## Felis catus TPM1 Tropomyosin 1

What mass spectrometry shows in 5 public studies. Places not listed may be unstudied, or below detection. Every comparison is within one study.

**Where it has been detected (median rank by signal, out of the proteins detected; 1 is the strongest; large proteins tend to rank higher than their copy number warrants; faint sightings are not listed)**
  skeletal muscle — rank 13 of 2100 (1 study)
  heart — rank 7 of 530 (1 study)
  renal medulla — rank 99 of 2400 (1 study)
  renal cortex — rank 130 of 2600 (1 study)
  brain — rank 120 of 1300 (1 study)
  oocytes — rank 490 of 3200 (1 study)